Homo sapiens PDXP, Chronophin [Q96GD0] (entries 1 to 281 of 563)

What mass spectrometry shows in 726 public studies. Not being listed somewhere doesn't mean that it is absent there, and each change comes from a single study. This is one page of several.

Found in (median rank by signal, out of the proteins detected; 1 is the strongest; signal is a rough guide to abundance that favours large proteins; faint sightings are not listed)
- perirhinal cortex; rank 210 of 4900 (1 study)
- CA1 region of hippocampus; rank 270 of 5300 (1 study)
- medulloblastoma tumor; rank 340 of 8300 (1 study)
- entorhinal cortex; rank 310 of 4800 (1 study)
- cortical plate; rank 310 of 2600 (1 study)
- cerebral cortex; rank 420 of 4600 (6 studies, 280 to 980)
- dentate gyrus; rank 440 of 4900 (1 study)
- intervertebral disc; rank 240 of 1400 (1 study)
- Purkinje cells; rank 430 of 3400 (1 study)
- medulloblastoma; rank 650 of 7700 (2 studies, 320 to 980)
- placenta barrier model; rank 650 of 7000 (1 study)
- subplate; rank 220 of 830 (1 study)
- hippocampal graft (Homo sapiens with Mus musculus); rank 680 of 7600 (1 study)
- premotor cortex; rank 480 of 3700 (1 study)
- temporal lobe; rank 490 of 3800 (1 study)
- blood; rank 370 of 2200 (2 studies, 120 to 620)
- brain; rank 570 of 4700 (5 studies, 310 to 820)
- frontal cortex; rank 500 of 3700 (5 studies, 200 to 800)
- hippocampus; rank 550 of 4100 (4 studies, 280 to 860)
- cerebellar white matter; rank 260 of 890 (1 study)
- cerebellum; rank 560 of 3700 (5 studies, 460 to 860)
- Merkel cell carcinoma xenograft tumor (Homo sapiens with Mus musculus); rank 950 of 11000 (1 study)
- occipital cortex; rank 590 of 3800 (1 study)
- cerebellar cortex; rank 290 of 790 (1 study)
- white matter; rank 630 of 3600 (3 studies, 470 to 1400)
- motor cortex; rank 600 of 3000 (1 study)
- parietal cortex; rank 670 of 3700 (1 study)
- olfactory bulb; rank 610 of 3000 (2 studies, 510 to 710)
- iPSC-derived midbrain dopaminergic neurons; rank 920 of 6800 (2 studies, 520 to 1300)
- spinal cord; rank 320 of 820 (1 study)
- iPSC-derived dopaminergic neurons; rank 1100 of 8800 (1 study)
- prefrontal cortex; rank 460 of 1600 (3 studies, 260 to 1800)
- striatum; rank 340 of 840 (1 study)
- medulla oblongata; rank 640 of 2900 (1 study)
- amygdala; rank 490 of 1700 (1 study)
- substantia nigra; rank 700 of 3200 (4 studies, 310 to 900)
- middle temporal gyrus; rank 760 of 3200 (1 study)
- COR-L24 cells; rank 1300 of 8500 (1 study)
- dorsal subventricular zone; rank 390 of 770 (1 study)
- VL-17A cells; rank 1100 of 6100 (1 study)
- brainstem; rank 900 of 4000 (1 study)
- intestine; rank 730 of 2600 (1 study)
- induced neurons; rank 1100 of 5900 (5 studies, 600 to 2000)
- sensorimotor cortex; rank 870 of 3200 (1 study)
- red blood cells; rank 440 of 800 (4 studies, 220 to 510)
- LP-1 cells; rank 1400 of 8100 (1 study)
- temporal cortex; rank 1100 of 4800 (2 studies, 770 to 1400)
- 2-cell embryo; rank 1200 of 6100 (1 study)
- kidney tubules; rank 1100 of 5000 (1 study)
- intervertebral disc (Homo sapiens with Mycobacterium tuberculosis); rank 610 of 1400 (1 study)
- iPSC-derived cortical neurons; rank 1200 of 5500 (2 studies, 880 to 1500)
- differentiated neurons; rank 950 of 3200 (1 study)
- lymphoma cell lines; rank 1600 of 9100 (1 study)
- retina; rank 1100 of 4100 (2 studies, 980 to 1200)
- prostate cancer organoids; rank 1400 of 7100 (1 study)
- lateral ganglionic eminence; rank 480 of 770 (1 study)
- iPSC-derived neurons; rank 1400 of 6900 (5 studies, 860 to 2000)
- WaGa cells (Homo sapiens with Merkel cell polyomavirus); rank 1100 of 4200 (1 study)
- germinal vesicle oocytes; rank 1400 of 6000 (1 study)
- SK-N-BE(2) cells; rank 1400 of 6600 (2 studies, 1100 to 1800)
- MKL-1 cells (Homo sapiens with Merkel cell polyomavirus); rank 1100 of 3900 (1 study)
- HEK293A cells; rank 1200 of 4400 (1 study)
- midbrain organoids; rank 1200 of 4400 (2 studies, 950 to 1500)
- HL-60 cells; rank 1300 of 5400 (3 studies, 800 to 3600)
- neural stem cells; rank 1700 of 8400 (2 studies, 1400 to 1900)
- OPM-2 cells; rank 1700 of 8100 (1 study)
- cortical organoids; rank 1300 of 4900 (4 studies, 510 to 1600)
- pancreatic β-like cell spheroids; rank 910 of 2400 (1 study)
- thrombus; rank 920 of 2300 (1 study)
- SK-MEL-239 cells; rank 1300 of 4700 (1 study)
- SK-MEL-28 cells; rank 2000 of 11000 (1 study)
- hepatocytes; rank 1200 of 3800 (6 studies, 980 to 2100)
- PeTa cells; rank 1200 of 3700 (1 study)
- SK-N-BE(2)-C cells; rank 1400 of 4700 (1 study)
- GSC456 glioblastoma stem cells; rank 1700 of 7000 (1 study)
- bile; rank 930 of 2000 (2 studies, 660 to 1200)
- A2780 cells; rank 1800 of 7300 (3 studies, 1500 to 2500)
- cerebral organoids; rank 1600 of 5700 (8 studies, middle half 1200 to 2000)
- primary hepatocytes; rank 1500 of 5400 (2 studies, 1500 to 1600)
- HD-MB03 cells; rank 1400 of 4300 (2 studies, 1200 to 1600)
- interventricular septum; rank 1600 of 5400 (1 study)
- CaOV3 cells; rank 1500 of 5000 (1 study)
- BE(2)-C cells; rank 1600 of 5400 (2 studies)
- adrenal gland; rank 1800 of 6300 (3 studies, 1700 to 1900)
- reticulocytes; rank 760 of 1200 (1 study)
- IGROV1 cells; rank 1600 of 5200 (1 study)
- pancreas; rank 1800 of 6400 (3 studies, 980 to 4300)
- pancreatic neuroendocrine neoplasm; rank 1900 of 7000 (1 study)
- prostate cancer cells; rank 2200 of 9600 (1 study)
- AML cells; rank 1700 of 5700 (2 studies, 1400 to 2000)
- SH-SY5Y cells; rank 1900 of 7100 (13 studies, middle half 1900 to 2200)
- high-grade glioma; rank 1300 of 3500 (2 studies, 950 to 1700)
- Jurkat cells; rank 1800 of 6200 (17 studies, middle half 1300 to 2000)
- H460 cells; rank 1900 of 6500 (1 study)
- skin tumor; rank 1900 of 6500 (1 study)
- MV4-11 cells; rank 1800 of 6300 (6 studies, 1400 to 3900)
- OVSAHO cells; rank 1600 of 5000 (1 study)
- SK-N-BE(2) cells (Homo sapiens with Human alphaherpesvirus 3); rank 1700 of 5600 (1 study)
- T2 cells; rank 1600 of 4700 (1 study)
- LS174T cells; rank 1800 of 6000 (1 study)
- articular chondrocytes; rank 2000 of 7200 (1 study)
- bone marrow reticulocytes; rank 990 of 1700 (1 study)
- HepAD38 cells; rank 1600 of 4400 (1 study)
- cortical neurons; rank 1100 of 2200 (1 study)
- skeletal muscle fibers; rank 1100 of 2200 (1 study)
- neurons; rank 1800 of 5800 (1 study)
- trigeminal ganglion; rank 1200 of 2300 (1 study)
- ventricular zone; rank 1200 of 2600 (1 study)
- CD8+ CAR-T cells; rank 1900 of 6400 (1 study)
- HEK293 Flp-In cells; rank 2200 of 8400 (1 study)
- brain organoids (Homo sapiens with Oropouche virus); rank 1800 of 5200 (1 study)
- anterior lens capsule; rank 1800 of 5500 (1 study)
- PSN1 cells; rank 2300 of 8900 (1 study)
- KURAMOCHI cells; rank 1700 of 5100 (1 study)
- myocardium; rank 1300 of 2800 (1 study)
- infected red blood cells (Plasmodium falciparum with Homo sapiens); rank 1100 of 1900 (1 study)
- LS180 cells; rank 2600 of 11000 (1 study)
- SaOS-2 cells; rank 1800 of 5400 (2 studies, 1700 to 2000)
- frontal lobe; rank 1400 of 3000 (1 study)
- Flp-In 293 cells; rank 2200 of 7700 (1 study)
- granulosa cells; rank 1900 of 5700 (1 study)
- RPMI-8226 cells; rank 2000 of 6200 (2 studies, 970 to 3100)
- SK-MEL-2 cells; rank 2100 of 6600 (1 study)
- small airway; rank 1300 of 2600 (1 study)
- HEK293 cells; rank 2100 of 6800 (37 studies, middle half 1700 to 2700)
- skeletal muscle; rank 1700 of 4200 (5 studies, 1200 to 3100)
- ES-2 cells; rank 1800 of 4800 (1 study)
- double-positive cells; rank 2000 of 5800 (1 study)
- glioblastoma; rank 2100 of 6400 (3 studies, 1100 to 5000)
- pancreatic islets; rank 1800 of 4700 (3 studies, 980 to 2100)
- SU-DIPGXIII cells; rank 1400 of 2600 (1 study)
- HMy2.C1R cells; rank 2300 of 7700 (1 study)
- differentiated neural progenitor cells; rank 2100 of 5900 (1 study)
- MEG-01 cells; rank 2300 of 7300 (2 studies, 2100 to 2500)
- pluripotent stem cell-derived neurons; rank 1700 of 4100 (1 study)
- kidney tubulointerstitium; rank 2200 of 6800 (1 study)
- SUP-T1 cells; rank 1400 of 2700 (2 studies, 1200 to 1600)
- patient-derived glioblastoma cells; rank 1700 of 4100 (1 study)
- HEK293T cells; rank 2000 of 5500 (42 studies, middle half 1700 to 2800)
- liver; rank 1900 of 4800 (17 studies, middle half 1400 to 2400)
- THP-1 cells; rank 2100 of 5600 (10 studies, middle half 2000 to 3200)
- C3A cells; rank 1600 of 3400 (1 study)
- meninges; rank 1500 of 2800 (2 studies, 800 to 2100)
- hepatocyte spheroids; rank 1700 of 3700 (1 study)
- neural progenitor cells; rank 2400 of 7300 (3 studies, 2300 to 3100)
- telencephalic organoids; rank 2100 of 5900 (1 study)
- NB1 cells; rank 2600 of 8300 (2 studies, 1500 to 3600)
- PC-3 cells; rank 2400 of 7200 (6 studies, 1800 to 3600)
- mobilized peripheral blood CD34+ cells; rank 2600 of 8300 (1 study)
- QBI-293 cells; rank 2400 of 7000 (1 study)
- OVCAR-8 cells; rank 2200 of 6000 (1 study)
- exocrine pancreas; rank 2200 of 5800 (2 studies, 1700 to 2700)
- heart; rank 1800 of 4200 (3 studies, 1200 to 2900)
- SNU-387 cells; rank 2300 of 6300 (2 studies, 1300 to 3200)
- melanoma; rank 2400 of 7300 (3 studies, 1800 to 3700)
- left ventricle myocardium; rank 1500 of 2700 (2 studies, 1200 to 1800)
- iPSC-derived neuronal cells; rank 2500 of 7600 (1 study)
- IMR-90 cells; rank 2500 of 7500 (1 study)
- iPSC-derived neural cells; rank 2600 of 8300 (1 study)
- cardiac organoids; rank 2100 of 5200 (2 studies, 1500 to 2700)
- Flp-In T-REx 293 cells; rank 2600 of 8300 (1 study)
- T-REx-293 cells; rank 2400 of 7100 (2 studies, 1700 to 3200)
- CD4+ CAR-T cells; rank 2100 of 5100 (1 study)
- colon goblet cells; rank 2400 of 6800 (1 study)
- OECM-1 cells; rank 2400 of 6700 (1 study)
- cultured cancer cells; rank 2700 of 8300 (1 study)
- HepG2 cells; rank 2300 of 6000 (20 studies, middle half 2000 to 2600)
- left ventricle; rank 2100 of 5000 (5 studies, 1500 to 2500)
- leukemic stem/progenitor cells; rank 2600 of 7800 (1 study)
- heart left ventricle; rank 2200 of 5500 (3 studies, 660 to 2300)
- bronchoalveolar lavage fluid; rank 2000 of 4600 (1 study)
- LUHMES cells; rank 2100 of 4700 (2 studies, 1900 to 2300)
- left atrium; rank 2200 of 5300 (1 study)
- intestinal organoid monolayers (Homo sapiens with microbial community); rank 2400 of 6300 (1 study)
- IMR-32 cells; rank 1700 of 3200 (1 study)
- LNCaP cells; rank 2400 of 6300 (5 studies, 1900 to 3900)
- NALM-6 cells; rank 2800 of 8100 (1 study)
- LPS141 cells; rank 2500 of 6600 (1 study)
- head and neck squamous cell carcinoma tumor; rank 3000 of 9200 (1 study)
- skin; rank 2000 of 3800 (2 studies, 1700 to 2200)
- colon organoids; rank 2700 of 7500 (1 study)
- neuroepithelial stem cells; rank 1800 of 3200 (1 study)
- colon; rank 2200 of 4800 (3 studies, 1300 to 4400)
- LX-2 cells; rank 2700 of 7300 (2 studies, 2500 to 2900)
- chronic lymphocytic leukemia cells; rank 2000 of 3800 (3 studies, 1600 to 2200)
- right atrium; rank 2300 of 5200 (2 studies, 2200 to 2500)
- H1299 cells; rank 2700 of 7300 (3 studies, 1800 to 2900)
- CD34+ hematopoietic stem/progenitor cells; rank 2700 of 7000 (1 study)
- SW1463 cells; rank 3000 of 8600 (1 study)
- K029A cells; rank 2700 of 6600 (1 study)
- WM-266-4 cells; rank 1600 of 2500 (1 study)
- lung adenocarcinoma cells; rank 2800 of 7100 (2 studies, 2700 to 2900)
- imBMEP-A cells; rank 2000 of 3500 (1 study)
- NCI-H2030 cells; rank 2600 of 6200 (1 study)
- pheochromocytoma cells; rank 2000 of 3600 (1 study)
- MD55A3 cells; rank 2900 of 7700 (1 study)
- KARPAS-45 cells; rank 1900 of 3400 (1 study)
- KM12SM cells; rank 2700 of 6700 (1 study)
- stem cell-derived cardiomyocyte aggregates; rank 2100 of 4000 (1 study)
- iPSC-derived retinal pigment epithelium; rank 2900 of 7600 (1 study)
- prostate tumor orthograft (Homo sapiens with Mus musculus); rank 1800 of 3000 (1 study)
- iPSC-derived astrocytes; rank 2800 of 6900 (2 studies, 1700 to 3800)
- MM.1S cells; rank 2800 of 6900 (4 studies, 1600 to 4100)
- lung; rank 3300 of 9800 (2 studies, 2600 to 4000)
- K562 cells; rank 2600 of 6100 (19 studies, middle half 2200 to 3300)
- JeKo-1 cells; rank 2500 of 5500 (1 study)
- EGI-1 cells; rank 2600 of 5800 (1 study)
- TT cells; rank 3100 of 8100 (1 study)
- LOUCY cells; rank 2100 of 3600 (1 study)
- aortic valve; rank 2100 of 3800 (1 study)
- TEX cells; rank 2800 of 6800 (1 study)
- choroid plexus organoids; rank 2800 of 6300 (1 study)
- glioblastoma tumor; rank 2000 of 3100 (1 study)
- A375 cells; rank 2800 of 6200 (7 studies, 1900 to 5300)
- T cells; rank 2300 of 4400 (5 studies, 1400 to 2600)
- SK-OV-3 cells; rank 2500 of 4900 (2 studies, 1700 to 3300)
- MFM223 and MDA-MB-231 cells; rank 2900 of 6900 (1 study)
- 22Rv1 cells; rank 2700 of 5600 (6 studies, 1600 to 3800)
- brainstem organoids; rank 2000 of 3000 (1 study)
- HSB-2 cells; rank 2100 of 3300 (1 study)
- soleus muscle; rank 2400 of 4700 (2 studies, 1800 to 3100)
- skull; rank 2300 of 4200 (2 studies, 2100 to 2500)
- breast tumor; rank 2700 of 5800 (2 studies, 1900 to 3500)
- MCF-7 cells; rank 3200 of 8000 (7 studies, 2200 to 5300)
- HPB-ALL cells; rank 2000 of 3200 (1 study)
- P12-ICHIKAWA cells; rank 2100 of 3300 (1 study)
- MOLT-4 cells; rank 2700 of 5600 (2 studies, 2300 to 3100)
- Ishikawa cells; rank 2600 of 5400 (2 studies, 2600 to 2700)
- KM12C cells; rank 3000 of 6800 (1 study)
- NBL-S cells; rank 2300 of 3900 (1 study)
- KMS-34 cells; rank 2500 of 4700 (1 study)
- ALL-SIL cells; rank 2100 of 3300 (1 study)
- Ewing sarcoma cells; rank 3100 of 7300 (1 study)
- CD8+ T cell clones; rank 2000 of 2800 (1 study)
- subcutaneous adipose tissue; rank 2600 of 4800 (2 studies, 1900 to 3200)
- OCI-AML3 cells; rank 2400 of 4300 (1 study)
- OCI-AML2 cells; rank 2500 of 4400 (1 study)
- peripheral blood mononuclear cells; rank 2800 of 5700 (2 studies, 1900 to 3700)
- HCT116 cells; rank 3000 of 6500 (20 studies, middle half 2500 to 3800)
- PEER cells; rank 2200 of 3400 (1 study)
- retinal pigment epithelium; rank 3200 of 7100 (1 study)
- JSQ-3 cells; rank 2100 of 3300 (1 study)
- thoracic aorta; rank 3100 of 6800 (1 study)
- HAP1 cells; rank 3200 of 7100 (10 studies, middle half 2700 to 3500)
- pancreatic stroma; rank 2700 of 5300 (1 study)
- aortic smooth muscle cells; rank 2700 of 5300 (1 study)
- Caco-2 cells; rank 3000 of 6000 (4 studies, 920 to 4600)
- rectal cancer; rank 2400 of 4000 (1 study)
- pelvis; rank 2800 of 5400 (1 study)
- Ramos cells; rank 2900 of 5500 (4 studies, 2200 to 3200)
- liver spheroids; rank 3000 of 5900 (1 study)
- MOLM-13 cells; rank 2900 of 5800 (3 studies, 1400 to 4000)
- 1321N1 cells; rank 4000 of 11000 (1 study)
- MelJuSo cells; rank 3200 of 6700 (1 study)
- skull bone marrow; rank 2600 of 4300 (1 study)
- HEK293T cells (Homo sapiens with Severe acute respiratory syndrome coronavirus 2); rank 2800 of 5200 (1 study)
- stem cell-derived islets; rank 2700 of 4700 (1 study)
- CCRF-CEM cells; rank 2400 of 3600 (1 study)
- SW620 cells; rank 3200 of 6800 (3 studies, 1900 to 3900)
- HMC3 cells; rank 3500 of 8200 (1 study)
- H4 neuroglioma cells; rank 2300 of 3500 (1 study)
- right atrial appendage; rank 2500 of 3900 (1 study)
- kidney; rank 2600 of 4500 (3 studies, 1600 to 4000)
- NIH:OVCAR-3 cells; rank 2800 of 4900 (1 study)
- iPSC-derived cardiomyocytes; rank 3100 of 6100 (6 studies, 1700 to 4700)
- U2OS cells; rank 3300 of 7000 (10 studies, middle half 3000 to 4200)
- MDA-MB-468 cells; rank 3300 of 6700 (3 studies, 1900 to 3600)
- RKO cells; rank 3300 of 6600 (4 studies, 2600 to 3800)
- SW480 cells; rank 3500 of 7400 (6 studies, 2300 to 4400)
- osteosarcoma cells; rank 3400 of 7100 (1 study)
- JHOC-5 cells; rank 3300 of 6900 (2 studies, 2000 to 4700)
- neutrophils; rank 2800 of 5000 (1 study)
- MOLT-16 cells; rank 2300 of 3400 (1 study)
- enteroids; rank 3200 of 6300 (1 study)
- mammary xenograft tumor (Homo sapiens with Mus musculus); rank 3600 of 8100 (1 study)
- diffuse intrinsic pontine glioma cells; rank 2500 of 3800 (1 study)
- paraganglioma; rank 2400 of 3500 (1 study)
- hESC-derived organoids; rank 3400 of 7200 (1 study)
- colorectal adenoma; rank 2900 of 5200 (2 studies, 2600 to 3300)
- neuroblastoma cells; rank 2500 of 3800 (1 study)
- AC16 cells (Homo sapiens with Severe acute respiratory syndrome coronavirus 2); rank 2700 of 4400 (1 study)